**DNA polymerase subunit gamma-2 (Polg2) in Mus musculus**

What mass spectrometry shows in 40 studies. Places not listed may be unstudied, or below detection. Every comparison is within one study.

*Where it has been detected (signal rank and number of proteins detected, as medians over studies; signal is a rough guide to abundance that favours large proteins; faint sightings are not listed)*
  cardiomyocytes; rank 2600 of 5800 (2 studies, 1700 to 3600)
  left ventricle; rank 2900 of 5000 (2 studies, 2300 to 3600)
  kidney tubules; rank 3400 of 6100 (2 studies, 3100 to 3700)
  heart; rank 3200 of 4800 (3 studies, 3000 to 3400)
  retina; rank 3900 of 6700 (4 studies, 2900 to 5200)
  spermatogonia; rank 4100 of 7300 (1 study)
  liver; rank 4100 of 7100 (10 studies, middle half 3700 to 4500)
  embryonic fibroblasts; rank 4700 of 9000 (1 study)
  CD8+ T cells; rank 4500 of 7700 (1 study)
  kidney; rank 4400 of 6600 (1 study)
  primary neurons; rank 5400 of 9200 (1 study)
  hepatoma cells; rank 5300 of 8600 (1 study)
  pancreatic islets; rank 5600 of 8500 (2 studies, 5500 to 5800)
  brain; rank 6000 of 9400 (1 study)
  striatum; rank 5900 of 8800 (1 study)

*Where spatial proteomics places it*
  mitochondrion; liver

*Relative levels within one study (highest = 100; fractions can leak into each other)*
  fractions of 4T1 cells: motile vesicles 100, blebbisomes 57, 2800 g pellet 24, large extracellular vesicles 6, down to small extracellular vesicles 1

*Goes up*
  CD3/CD28 activation for 24 h vs non-stimulated, empty vector, in primary CD4+ T cells from mice transduced with an empty vector: 2× (n=4)
  CD3/CD28 activation for 48 h vs non-stimulated, empty vector, in primary CD4+ T cells from mice transduced with an empty vector: 2.2× (n=4)
  CYLD-deficient vs wild-type, day 4 of reprogramming, in mouse embryonic fibroblasts and early iPSC colonies during reprogramming with Yamanaka factors: quantified only in KO day 4 (n=3)
  zygotene vs leptotene spermatocytes, in sorted male germ cells from mouse testis: 2.3× (n=3)
  cold (5 °C) vs thermoneutral (30 °C), 3 weeks, in subcutaneous white adipose tissue of male C57BL/6J mice: 1.6× (n=5)

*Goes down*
  anti-CD40 (40 h) vs naive, in B cells purified from lymph nodes of adult C57BL/6 mice: quantified only in naive (n=3)
  anti-CD40 + IL-4 (40 h) vs naive, in B cells purified from lymph nodes of adult C57BL/6 mice: 1.6× (n=3)
  anti-IgM (40 h) vs naive, in B cells purified from lymph nodes of adult C57BL/6 mice: quantified only in naive (n=3)
  anti-IgM + anti-CD40 (40 h) vs naive, in B cells purified from lymph nodes of adult C57BL/6 mice: quantified only in naive (n=3)
  anti-IgM + IL-4 (40 h) vs naive, in B cells purified from lymph nodes of adult C57BL/6 mice: 3.4× (n=3)
  wild-type C. rodentium-attached cells (6 dpi) vs uninfected, in EpCAM+ colonic epithelial cells sorted from distal colon of C57BL/6 mice: 1.9× (n=3)
  CRM12 C. rodentium-attached cells (6 dpi) vs uninfected, in EpCAM+ colonic epithelial cells sorted from distal colon of C57BL/6 mice: 1.7× (n=3)
  wild-type Citrobacter rodentium infection vs uninfected, in intestinal epithelial cells isolated from the colon of mice: 1.7× (n=2)
  CCl4 vs olive oil control, in liver of male C57BL/6 mice: 1.3× (n=3)
  round spermatids vs late diplotene spermatocytes, in sorted male germ cells from mouse testis: 3.1× (n=3)

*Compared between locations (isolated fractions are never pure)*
  MoVes vs small EVs, in extracellular vesicles from mouse 4T1 breast cancer cells: 140× higher (n=3)
  MoVes vs large EVs, in extracellular vesicles from mouse 4T1 breast cancer cells: 15× higher (n=3)